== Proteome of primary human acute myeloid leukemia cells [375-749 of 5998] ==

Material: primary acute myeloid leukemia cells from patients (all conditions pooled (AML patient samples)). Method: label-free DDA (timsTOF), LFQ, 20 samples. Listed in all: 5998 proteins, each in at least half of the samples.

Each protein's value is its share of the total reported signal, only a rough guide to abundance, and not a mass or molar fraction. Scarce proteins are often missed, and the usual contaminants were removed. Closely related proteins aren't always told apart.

Symbol	Name	Share (%)	Found in
DDX39B	Spliceosome RNA helicase DDX39B	0.047	20/20
PDHB	Pyruvate dehydrogenase E1 component subunit beta, mitochondrial	0.047	20/20
PGRMC2	Membrane-associated progesterone receptor component 2	0.047	20/20
ERLIN1	Erlin-1	0.046	20/20
RAB14	Ras-related protein Rab-14	0.046	20/20
TRA2B	Transformer-2 protein homolog beta	0.046	20/20
HNRNPUL2	Heterogeneous nuclear ribonucleoprotein U-like protein 2	0.046	20/20
AHCY	Adenosylhomocysteinase	0.046	20/20
MDH1	Malate dehydrogenase, cytoplasmic	0.046	20/20
HIBADH	3-hydroxyisobutyrate dehydrogenase, mitochondrial	0.045	20/20
SQOR	Sulfide:quinone oxidoreductase, mitochondrial	0.045	20/20
RPL8	Large ribosomal subunit protein uL2	0.045	20/20
FH	Fumarate hydratase, mitochondrial	0.045	20/20
PA2G4	Proliferation-associated protein 2G4	0.045	20/20
NPC2	NPC intracellular cholesterol transporter 2	0.044	20/20
UBA1	Ubiquitin-like modifier-activating enzyme 1	0.044	20/20
LRPPRC	Leucine-rich PPR motif-containing protein, mitochondrial	0.044	20/20
TMEM205	Transmembrane protein 205	0.044	20/20
PARK7	Parkinson disease protein 7	0.044	20/20
GRHPR	Glyoxylate reductase/hydroxypyruvate reductase	0.044	20/20
SRP9	Signal recognition particle 9 kDa protein	0.044	20/20
CTSB	Cathepsin B	0.044	20/20
MTDH	Protein LYRIC	0.044	20/20
RPL23	Large ribosomal subunit protein uL14	0.044	20/20
VAMP8	Vesicle-associated membrane protein 8	0.044	20/20
HEXB	Beta-hexosaminidase subunit beta	0.044	20/20
RPS12	Small ribosomal subunit protein eS12	0.044	20/20
UGGT1	UDP-glucose:glycoprotein glucosyltransferase 1	0.044	20/20
RPL7	Large ribosomal subunit protein uL30	0.044	20/20
EIF4A1	Eukaryotic initiation factor 4A-I	0.043	20/20
RPS8	Small ribosomal subunit protein eS8	0.043	20/20
ALYREF	THO complex subunit 4	0.043	20/20
NUDT21	Cleavage and polyadenylation specificity factor subunit 5	0.043	20/20
RPS5	Small ribosomal subunit protein uS7	0.043	20/20
ARL6IP5	PRA1 family protein 3	0.043	20/20
ACTN1	Alpha-actinin-1	0.043	20/20
NNT	NAD(P) transhydrogenase, mitochondrial	0.043	20/20
HSD17B4	Peroxisomal multifunctional enzyme type 2	0.043	20/20
GPI	Glucose-6-phosphate isomerase	0.043	20/20
PSMB1	Proteasome subunit beta type-1	0.043	20/20
TAF6	Transcription initiation factor TFIID subunit 6	0.043	20/20
VAT1	Synaptic vesicle membrane protein VAT-1 homolog	0.042	20/20
RPL27A	Large ribosomal subunit protein uL15	0.042	20/20
SLC25A3	Solute carrier family 25 member 3	0.042	20/20
EWSR1	RNA-binding protein EWS	0.042	20/20
SRP14	Signal recognition particle 14 kDa protein	0.042	20/20
TXNDC5	Thioredoxin domain-containing protein 5	0.042	20/20
SNRPD3	Small nuclear ribonucleoprotein Sm D3	0.042	20/20
TMT1A	Thiol S-methyltransferase TMT1A	0.042	20/20
NOP56	Nucleolar protein 56	0.042	20/20
LBR	Delta(14)-sterol reductase LBR	0.042	20/20
SCCPDH	Saccharopine dehydrogenase-like oxidoreductase	0.042	20/20
GDI2	Rab GDP dissociation inhibitor beta	0.042	20/20
RUVBL1	RuvB-like 1	0.042	20/20
ECHS1	Enoyl-CoA hydratase, mitochondrial	0.042	20/20
CYBB	NADPH oxidase 2	0.041	20/20
VAPA	Vesicle-associated membrane protein-associated protein A	0.041	20/20
SRSF2	Serine/arginine-rich splicing factor 2	0.041	20/20
ST13/ST13P5	Hsc70-interacting protein	0.041	20/20
IGHG1	Immunoglobulin heavy constant gamma 1	0.041	20/20
SNRPD2	Small nuclear ribonucleoprotein Sm D2	0.041	20/20
NACA	Nascent polypeptide-associated complex subunit alpha	0.041	20/20
SSB	Lupus La protein	0.041	20/20
NIPSNAP3A	Protein NipSnap homolog 3A	0.041	20/20
TMED10	Transmembrane emp24 domain-containing protein 10	0.041	20/20
DDX27	Probable ATP-dependent RNA helicase DDX27	0.041	20/20
SETX	Probable helicase senataxin	0.04	20/20
WDR1	WD repeat-containing protein 1	0.04	20/20
DECR1	2,4-dienoyl-CoA reductase [(3E)-enoyl-CoA-producing], mitochondrial	0.04	20/20
UQCRH	Cytochrome b-c1 complex subunit 6, mitochondrial	0.04	20/20
ARHGDIA	Rho GDP-dissociation inhibitor 1	0.04	20/20
RAB10	Ras-related protein Rab-10	0.04	20/20
PCBP2	Poly(rC)-binding protein 2	0.04	20/20
SSR4	Translocon-associated protein subunit delta	0.04	20/20
CHCHD3	MICOS complex subunit MIC19	0.04	20/20
PTGES3	Prostaglandin E synthase 3	0.04	20/20
RPL5	Large ribosomal subunit protein uL18	0.04	20/20
NDUFS8	NADH dehydrogenase [ubiquinone] iron-sulfur protein 8, mitochondrial	0.04	20/20
GCA	Grancalcin	0.039	20/20
SYNCRIP	Heterogeneous nuclear ribonucleoprotein Q	0.039	20/20
ILF2	Interleukin enhancer-binding factor 2	0.039	20/20
STT3A	Dolichyl-diphosphooligosaccharide--protein glycosyltransferase subunit STT3A	0.039	20/20
ANP32E	Acidic leucine-rich nuclear phosphoprotein 32 family member E	0.039	20/20
TUBA1A	Tubulin alpha-1A chain	0.039	20/20
ARG1	Arginase-1	0.039	13/20
THOC1	THO complex subunit 1	0.039	20/20
KHDRBS1	KH domain-containing, RNA-binding, signal transduction-associated protein 1	0.039	20/20
LRRC59	Leucine-rich repeat-containing protein 59	0.039	20/20
ALDH6A1	Methylmalonate-semialdehyde/malonate-semialdehyde dehydrogenase [acylating], mitochondrial	0.039	20/20
ATP5ME	ATP synthase F(0) complex subunit e, mitochondrial	0.039	20/20
SF3B3	Splicing factor 3B subunit 3	0.039	20/20
NAPA	Alpha-soluble NSF attachment protein	0.039	20/20
SMC1A	Structural maintenance of chromosomes protein 1A	0.038	20/20
SRSF6	Serine/arginine-rich splicing factor 6	0.038	20/20
SAFB	Scaffold attachment factor B1	0.038	20/20
RPL28	Large ribosomal subunit protein eL28	0.038	20/20
ARPC3	Actin-related protein 2/3 complex subunit 3	0.038	20/20
RNH1	Ribonuclease inhibitor	0.038	20/20
CAPZB	F-actin-capping protein subunit beta	0.038	20/20
ATP2A3	Sarcoplasmic/endoplasmic reticulum calcium ATPase 3	0.038	20/20
COX6C	Cytochrome c oxidase subunit 6C	0.038	20/20
TST	Thiosulfate sulfurtransferase	0.038	20/20
TOP2B	DNA topoisomerase 2-beta	0.037	20/20
MYH14	Myosin-14	0.037	20/20
CTSZ	Cathepsin Z	0.037	20/20
CYC1	Cytochrome c1, heme protein, mitochondrial	0.037	20/20
MAN2A1	Alpha-mannosidase 2	0.037	20/20
ARPC2	Actin-related protein 2/3 complex subunit 2	0.037	20/20
RNPS1	RNA-binding protein with serine-rich domain 1	0.037	20/20
PSMA5	Proteasome subunit alpha type-5	0.037	20/20
CAPG	Macrophage-capping protein	0.037	20/20
RPL18A	Large ribosomal subunit protein eL20	0.037	20/20
RALY	RNA-binding protein Raly	0.036	20/20
LSP1	Lymphocyte-specific protein 1	0.036	20/20
UQCRB	Cytochrome b-c1 complex subunit 7	0.036	20/20
TMED9	Transmembrane emp24 domain-containing protein 9	0.036	20/20
PRPF19	Pre-mRNA-processing factor 19	0.036	20/20
RACK1	Small ribosomal subunit protein RACK1	0.036	20/20
LMAN1	Protein ERGIC-53	0.036	20/20
CNPY2	Protein canopy homolog 2	0.036	20/20
NDUFB4	NADH dehydrogenase [ubiquinone] 1 beta subcomplex subunit 4	0.036	20/20
OGDH	2-oxoglutarate dehydrogenase complex component E1	0.036	20/20
SF3B2	Splicing factor 3B subunit 2	0.036	20/20
AIFM1	Apoptosis-inducing factor 1, mitochondrial	0.036	20/20
STT3B	Dolichyl-diphosphooligosaccharide--protein glycosyltransferase subunit STT3B	0.036	20/20
MBOAT7	Membrane-bound acylglycerophosphatidylinositol O-acyltransferase MBOAT7	0.036	20/20
NCOR1	Nuclear receptor corepressor 1	0.036	20/20
RCC1	Regulator of chromosome condensation	0.036	20/20
TIMM13	Mitochondrial import inner membrane translocase subunit Tim13	0.036	20/20
PCNT	Pericentrin	0.035	20/20
PTPN6	Tyrosine-protein phosphatase non-receptor type 6	0.035	20/20
SLC25A24	Mitochondrial adenyl nucleotide antiporter SLC25A24	0.035	20/20
PNP	Purine nucleoside phosphorylase	0.035	20/20
KHSRP	Far upstream element-binding protein 2	0.035	20/20
DYNLL2	Dynein light chain 2, cytoplasmic	0.035	20/20
MYO1G	Unconventional myosin-Ig	0.035	20/20
EEF1B2	Elongation factor 1-beta	0.035	20/20
PPA1	Inorganic pyrophosphatase	0.035	20/20
IFI30	Gamma-interferon-inducible lysosomal thiol reductase	0.035	18/20
FMC1/LUC7L2	Protein FMC1 homolog	0.035	20/20
LIMA1	LIM domain and actin-binding protein 1	0.035	20/20
AIF1	Allograft inflammatory factor 1	0.035	19/20
PDHA1	Pyruvate dehydrogenase E1 component subunit alpha, somatic form, mitochondrial	0.034	20/20
HLA-E	HLA class I histocompatibility antigen, alpha chain E	0.034	20/20
GMFG	Glia maturation factor gamma	0.034	20/20
ERO1A	ERO1-like protein alpha	0.034	20/20
STOM	Stomatin	0.034	20/20
SUN2	SUN domain-containing protein 2	0.034	20/20
PCNA	Proliferating cell nuclear antigen	0.034	20/20
RAB1A	Ras-related protein Rab-1A	0.034	20/20
LAMTOR5	Ragulator complex protein LAMTOR5	0.034	20/20
SMU1	WD40 repeat-containing protein SMU1	0.034	20/20
SRPRB	Signal recognition particle receptor subunit beta	0.034	20/20
S100A10	Protein S100-A10	0.033	18/20
RPS9	Small ribosomal subunit protein uS4	0.033	20/20
ERP44	Endoplasmic reticulum resident protein 44	0.033	20/20
RPS27	Small ribosomal subunit protein eS27	0.033	20/20
RBM8A	RNA-binding protein 8A	0.033	20/20
M6PR	Cation-dependent mannose-6-phosphate receptor	0.033	20/20
AK3	GTP:AMP phosphotransferase AK3, mitochondrial	0.033	20/20
NDUFS4	NADH dehydrogenase [ubiquinone] iron-sulfur protein 4, mitochondrial	0.033	20/20
COTL1	Coactosin-like protein	0.033	20/20
DBI	Acyl-CoA-binding protein	0.033	20/20
MAN2B1	Lysosomal alpha-mannosidase	0.033	20/20
NUMA1	Nuclear mitotic apparatus protein 1	0.033	20/20
HINT2	Adenosine 5'-monophosphoramidase HINT2	0.033	20/20
HLA-C	HLA class I histocompatibility antigen, C alpha chain	0.033	20/20
TECR	Very-long-chain enoyl-CoA reductase	0.033	20/20
DNAJB11	DnaJ homolog subfamily B member 11	0.032	20/20
NDUFV3	NADH dehydrogenase [ubiquinone] flavoprotein 3, mitochondrial	0.032	20/20
CEACAM6	Cell adhesion molecule CEACAM6	0.032	18/20
ELAVL1	ELAV-like protein 1	0.032	20/20
NDUFAB1	Acyl carrier protein, mitochondrial	0.032	20/20
CTSS	Cathepsin S	0.032	20/20
SEC22B	Vesicle-trafficking protein SEC22b	0.032	20/20
APOC3	Apolipoprotein C-III	0.032	19/20
FLNB	Filamin-B	0.032	20/20
NDUFS1	NADH-ubiquinone oxidoreductase 75 kDa subunit, mitochondrial	0.032	20/20
EEF1G	Elongation factor 1-gamma	0.032	20/20
IDH3A	Isocitrate dehydrogenase [NAD] subunit alpha, mitochondrial	0.032	20/20
SUCLG2	Succinate--CoA ligase [GDP-forming] subunit beta, mitochondrial	0.032	20/20
RPL4	Large ribosomal subunit protein uL4	0.032	20/20
SDHB	Succinate dehydrogenase [ubiquinone] iron-sulfur subunit, mitochondrial	0.032	20/20
FBXO30	F-box only protein 30	0.032	15/20
NDUFB10	NADH dehydrogenase [ubiquinone] 1 beta subcomplex subunit 10	0.032	20/20
RPL3	Large ribosomal subunit protein uL3	0.031	20/20
SF3B1	Splicing factor 3B subunit 1	0.031	20/20
STOML2	Stomatin-like protein 2, mitochondrial	0.031	20/20
RPS10	Small ribosomal subunit protein eS10	0.031	20/20
SEC61B	Protein transport protein Sec61 subunit beta	0.031	19/20
H2AC20/H2AC18	Histone H2A type 2-C	0.031	20/20
HM13	Signal peptide peptidase	0.031	20/20
RAB32	Ras-related protein Rab-32	0.031	20/20
IQGAP1	Ras GTPase-activating-like protein IQGAP1	0.031	20/20
STX7	Syntaxin-7	0.031	20/20
ANP32B	Acidic leucine-rich nuclear phosphoprotein 32 family member B	0.031	20/20
MOGS	Mannosyl-oligosaccharide glucosidase	0.031	20/20
PPP2R1A	Serine/threonine-protein phosphatase 2A 65 kDa regulatory subunit A alpha isoform	0.031	20/20
CRACR2A	EF-hand calcium-binding domain-containing protein 4B	0.031	20/20
CROCC	Rootletin	0.031	20/20
NDUFS3	NADH dehydrogenase [ubiquinone] iron-sulfur protein 3, mitochondrial	0.031	20/20
HNRNPH3	Heterogeneous nuclear ribonucleoprotein H3	0.031	20/20
ATP1A1	Sodium/potassium-transporting ATPase subunit alpha-1	0.03	20/20
IGLC3/IGLC2/IGLC6	Immunoglobulin lambda constant 3	0.03	17/20
RSL1D1	Ribosomal L1 domain-containing protein 1	0.03	20/20
RAB27A	Ras-related protein Rab-27A	0.03	20/20
ATL3	Atlastin-3	0.03	20/20
RAB18	Ras-related protein Rab-18	0.03	20/20
SERPINA1	Alpha-1-antitrypsin	0.03	20/20
KPNB1	Importin subunit beta-1	0.03	20/20
PSMA1	Proteasome subunit alpha type-1	0.03	20/20
G6PD	Glucose-6-phosphate 1-dehydrogenase	0.03	20/20
ADH5	Alcohol dehydrogenase class-3	0.03	20/20
CCT6A	T-complex protein 1 subunit zeta	0.03	20/20
ATP5MF	ATP synthase F(0) complex subunit f, mitochondrial	0.03	20/20
RAD23B	UV excision repair protein RAD23 homolog B	0.03	20/20
RUVBL2	RuvB-like 2	0.03	20/20
PPIF	Peptidyl-prolyl cis-trans isomerase F, mitochondrial	0.03	20/20
FUBP1	Far upstream element-binding protein 1	0.03	20/20
PPP1CA	Serine/threonine-protein phosphatase PP1-alpha catalytic subunit	0.03	20/20
PDCD6IP	Programmed cell death 6-interacting protein	0.03	20/20
PRKAR2B	cAMP-dependent protein kinase type II-beta regulatory subunit	0.03	19/20
SNRPG/SNRPGP15	Small nuclear ribonucleoprotein G	0.03	20/20
SNRPB/SNRPN	Small nuclear ribonucleoprotein-associated proteins B and B'	0.03	20/20
STIP1	Stress-induced-phosphoprotein 1	0.03	20/20
CCT2	T-complex protein 1 subunit beta	0.03	20/20
MGST3	Glutathione S-transferase 3, mitochondrial	0.029	20/20
CCT3	T-complex protein 1 subunit gamma	0.029	20/20
COPG1	Coatomer subunit gamma-1	0.029	20/20
SNRPA1	U2 small nuclear ribonucleoprotein A'	0.029	20/20
ASAH1	Acid ceramidase	0.029	20/20
NDUFA10	NADH dehydrogenase [ubiquinone] 1 alpha subcomplex subunit 10, mitochondrial	0.029	20/20
TPR	Nucleoprotein TPR	0.029	20/20
SHMT2	Serine hydroxymethyltransferase, mitochondrial	0.029	20/20
PABPC1/PABPC3	Polyadenylate-binding protein 1	0.029	20/20
RPS21	Small ribosomal subunit protein eS21	0.029	20/20
SND1	Staphylococcal nuclease domain-containing protein 1	0.029	20/20
MORC3	MORC family CW-type zinc finger protein 3	0.029	20/20
DBNL	Drebrin-like protein	0.029	20/20
IMPDH2	Inosine-5'-monophosphate dehydrogenase 2	0.029	20/20
RPA3	Replication protein A 14 kDa subunit	0.029	20/20
FERMT3	Fermitin family homolog 3	0.029	20/20
MOB4	MOB-like protein phocein	0.029	20/20
VAMP3	Vesicle-associated membrane protein 3	0.029	20/20
PGM2	Phosphopentomutase	0.029	20/20
NUCB2	Nucleobindin-2	0.029	20/20
IGLL5/IGLC1	Immunoglobulin lambda-like polypeptide 5	0.029	20/20
AGTRAP	Type-1 angiotensin II receptor-associated protein	0.029	19/20
RTCB	RNA-splicing ligase RtcB homolog	0.028	20/20
PSME2	Proteasome activator complex subunit 2	0.028	20/20
GGH	Gamma-glutamyl hydrolase	0.028	20/20
CCT7	T-complex protein 1 subunit eta	0.028	20/20
RPS15A	Small ribosomal subunit protein uS8	0.028	20/20
HSD17B12	Very-long-chain 3-oxoacyl-CoA reductase	0.028	20/20
DKC1	H/ACA ribonucleoprotein complex subunit DKC1	0.028	20/20
PSMA7	Proteasome subunit alpha type-7	0.028	20/20
ARPC4	Actin-related protein 2/3 complex subunit 4	0.028	20/20
SLC4A1	Band 3 anion transport protein	0.028	20/20
CLPP	ATP-dependent Clp protease proteolytic subunit, mitochondrial	0.028	20/20
SLIRP	SRA stem-loop-interacting RNA-binding protein, mitochondrial	0.028	20/20
HCLS1	Hematopoietic lineage cell-specific protein	0.028	20/20
TMEM43	Transmembrane protein 43	0.028	20/20
EIF2S3/EIF2S3B	Eukaryotic translation initiation factor 2 subunit 3	0.028	20/20
SEPTIN7	Septin-7	0.028	20/20
SPCS3	Signal peptidase complex subunit 3	0.028	20/20
FKBP2	Peptidyl-prolyl cis-trans isomerase FKBP2	0.028	20/20
RBM10	RNA-binding protein 10	0.028	20/20
TBXAS1	Thromboxane-A synthase	0.028	20/20
GNB2	Guanine nucleotide-binding protein G(I)/G(S)/G(T) subunit beta-2	0.028	20/20
NHP2	H/ACA ribonucleoprotein complex subunit 2	0.028	20/20
MANF	Mesencephalic astrocyte-derived neurotrophic factor	0.028	20/20
MAPRE1	Microtubule-associated protein RP/EB family member 1	0.028	20/20
CISD2	CDGSH iron-sulfur domain-containing protein 2	0.027	20/20
SNRNP200	U5 small nuclear ribonucleoprotein 200 kDa helicase	0.027	20/20
MTCH2	Mitochondrial carrier homolog 2	0.027	20/20
SH3BGRL	Adapter SH3BGRL	0.027	20/20
CEACAM8	Cell adhesion molecule CEACAM8	0.027	20/20
BRI3BP	BRI3-binding protein	0.027	20/20
RPS17	Small ribosomal subunit protein eS17	0.027	20/20
RMC1	Regulator of MON1-CCZ1 complex	0.027	20/20
FKBP5	Peptidyl-prolyl cis-trans isomerase FKBP5	0.027	20/20
POLR3A	DNA-directed RNA polymerase III subunit RPC1	0.027	20/20
PSPC1	Paraspeckle component 1	0.027	20/20
ARL6IP1	ADP-ribosylation factor-like protein 6-interacting protein 1	0.027	20/20
ALDH3A2	Aldehyde dehydrogenase family 3 member A2	0.027	20/20
ETHE1	Persulfide dioxygenase ETHE1, mitochondrial	0.027	20/20
SPN	Leukosialin	0.027	20/20
NDUFS2	NADH dehydrogenase [ubiquinone] iron-sulfur protein 2, mitochondrial	0.027	20/20
PGRMC1	Membrane-associated progesterone receptor component 1	0.027	20/20
PRPF8	Pre-mRNA-processing-splicing factor 8	0.027	20/20
UBE2L3/UBE2L5	Ubiquitin-conjugating enzyme E2 L3	0.027	20/20
RPL13A	Large ribosomal subunit protein uL13	0.027	20/20
BUB3	Mitotic checkpoint protein BUB3	0.026	20/20
USP5	Ubiquitin carboxyl-terminal hydrolase 5	0.026	20/20
HLA-DPA1	HLA class II histocompatibility antigen, DP alpha 1 chain	0.026	20/20
PDCD4	Programmed cell death protein 4	0.026	20/20
DNAJC2	DnaJ homolog subfamily C member 2	0.026	18/20
LRP1	Prolow-density lipoprotein receptor-related protein 1	0.026	20/20
CBX5	Chromobox protein homolog 5	0.026	20/20
TPT1	Translationally-controlled tumor protein	0.026	20/20
ATP6V1B2	V-type proton ATPase subunit B, brain isoform	0.026	20/20
PTPRC	Receptor-type tyrosine-protein phosphatase C	0.026	20/20
PSMA6	Proteasome subunit alpha type-6	0.026	20/20
RPL35A	Large ribosomal subunit protein eL33	0.026	20/20
SF3B5	Splicing factor 3B subunit 5	0.026	20/20
IGHM	Immunoglobulin heavy constant mu	0.026	20/20
CTSA	Lysosomal protective protein	0.026	20/20
CCAR2	Cell cycle and apoptosis regulator protein 2	0.026	20/20
PSMC1	26S proteasome regulatory subunit 4	0.026	20/20
RBM39	RNA-binding protein 39	0.026	20/20
PSIP1	PC4 and SFRS1-interacting protein	0.026	20/20
GSTO1	Glutathione S-transferase omega-1	0.026	20/20
UBE2I	SUMO-conjugating enzyme UBC9	0.026	20/20
RPL9	Large ribosomal subunit protein uL6	0.026	20/20
MT-CYB	Cytochrome b	0.026	19/20
CDC5L	Cell division cycle 5-like protein	0.026	20/20
UQCRQ	Cytochrome b-c1 complex subunit 8	0.025	20/20
PCMT1	Protein-L-isoaspartate(D-aspartate) O-methyltransferase	0.025	20/20
FABP5	Fatty acid-binding protein 5	0.025	20/20
BAX	Apoptosis regulator BAX	0.025	20/20
CTSC	Dipeptidyl peptidase 1	0.025	20/20
SMARCA5	SWI/SNF-related matrix-associated actin-dependent regulator of chromatin subfamily A member 5	0.025	20/20
NDUFV1	NADH dehydrogenase [ubiquinone] flavoprotein 1, mitochondrial	0.025	20/20
UQCR10	Cytochrome b-c1 complex subunit 9	0.025	20/20
NDUFA2	NADH dehydrogenase [ubiquinone] 1 alpha subcomplex subunit 2	0.025	20/20
HBD	Hemoglobin subunit delta	0.025	20/20
SAMM50	Sorting and assembly machinery component 50 homolog	0.025	20/20
RPS16	Small ribosomal subunit protein uS9	0.025	20/20
LASP1	LIM and SH3 domain protein 1	0.025	20/20
RPL30	Large ribosomal subunit protein eL30	0.025	20/20
HSPB1	Heat shock protein beta-1	0.025	20/20
DHX15	ATP-dependent RNA helicase DHX15	0.025	20/20
SMC3	Structural maintenance of chromosomes protein 3	0.025	20/20
DHRS7	Dehydrogenase/reductase SDR family member 7	0.025	20/20
SCPEP1	Retinoid-inducible serine carboxypeptidase	0.025	20/20
CD44	CD44 antigen	0.025	20/20
STK10	Serine/threonine-protein kinase 10	0.025	20/20
SEC61A1	Protein transport protein Sec61 subunit alpha isoform 1	0.025	20/20
TFAM	Transcription factor A, mitochondrial	0.025	20/20
GPD2	Glycerol-3-phosphate dehydrogenase, mitochondrial	0.025	20/20
CCT4	T-complex protein 1 subunit delta	0.025	20/20
ARHGAP1	Rho GTPase-activating protein 1	0.024	20/20
FCN1	Ficolin-1	0.024	20/20
TRAP1	Heat shock protein 75 kDa, mitochondrial	0.024	20/20
LTF	Lactotransferrin	0.024	20/20
ANXA5	Annexin A5	0.024	20/20
SSRP1	FACT complex subunit SSRP1	0.024	20/20
HNRNPUL1	Heterogeneous nuclear ribonucleoprotein U-like protein 1	0.024	20/20
NDUFA5	NADH dehydrogenase [ubiquinone] 1 alpha subcomplex subunit 5	0.024	20/20
UBE2N/UBE2NL	Ubiquitin-conjugating enzyme E2 N	0.024	20/20
CYCS	Cytochrome c	0.024	20/20
RPL32	Large ribosomal subunit protein eL32	0.024	20/20
EFTUD2	116 kDa U5 small nuclear ribonucleoprotein component	0.024	20/20
NUP210	Nuclear pore membrane glycoprotein 210	0.024	20/20
RPL26/RPL26L1	Large ribosomal subunit protein uL24	0.024	20/20
NDUFB9	NADH dehydrogenase [ubiquinone] 1 beta subcomplex subunit 9	0.024	20/20
DDX1	ATP-dependent RNA helicase DDX1	0.024	20/20
NIT1	Deaminated glutathione amidase	0.024	20/20
RPA1	Replication protein A 70 kDa DNA-binding subunit	0.024	20/20
CLC	Galectin-10	0.024	20/20
SERBP1	SERPINE1 mRNA-binding protein 1	0.024	20/20
TMED2	Transmembrane emp24 domain-containing protein 2	0.024	20/20
SEC13	Protein SEC13 homolog	0.024	20/20
RCC2	Protein RCC2	0.024	20/20
IFI16	Gamma-interferon-inducible protein 16	0.024	20/20
ECI1	Enoyl-CoA delta isomerase 1, mitochondrial	0.024	20/20
SFXN3	Sideroflexin-3	0.024	20/20
ITGB5	Integrin beta-5	0.024	16/20
CD47	Leukocyte surface antigen CD47	0.023	20/20
HK1	Hexokinase-1	0.023	20/20
RNASET2	Ribonuclease T2	0.023	20/20
GNAQ	Guanine nucleotide-binding protein G(q) subunit alpha	0.023	20/20
AGPS	Alkyldihydroxyacetonephosphate synthase, peroxisomal	0.023	20/20
CAPNS1	Calpain small subunit 1	0.023	20/20
SNRPC	U1 small nuclear ribonucleoprotein C	0.023	20/20